# Drosophila melanogaster Neprilysin-like 21 (Nepl21) [Q9Y136]

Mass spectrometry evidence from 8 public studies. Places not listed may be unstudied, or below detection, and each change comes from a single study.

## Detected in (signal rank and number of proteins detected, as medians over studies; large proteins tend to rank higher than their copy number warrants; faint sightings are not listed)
  prepupa; no. 1700 of 6900 (1 study)
  larva; no. 1800 of 5100 (2 studies, 1000 to 2600)
  flight muscle; no. 1200 of 2200 (1 study)
  head; no. 2100 of 5300 (3 studies, 870 to 2700)
  testis; no. 2400 of 5700 (1 study)

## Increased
  salm knockdown vs wild type [indirect flight muscles of adult Drosophila melanogaster]: 1.8× (n=2)

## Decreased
  POLγ exonuclease-deficient mtDNA mutator vs tamas wild-type control [fat body of third instar Drosophila melanogaster larvae]: 1.6× (n=4)
  heterozygous dilp1 mutation vs mtDNA mutator alone [whole third instar Drosophila melanogaster larvae]: 1.5× (n=4)

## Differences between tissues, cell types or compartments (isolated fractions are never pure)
  jump muscle vs flight muscle [Drosophila melanogaster]: 1.9× higher (n=2)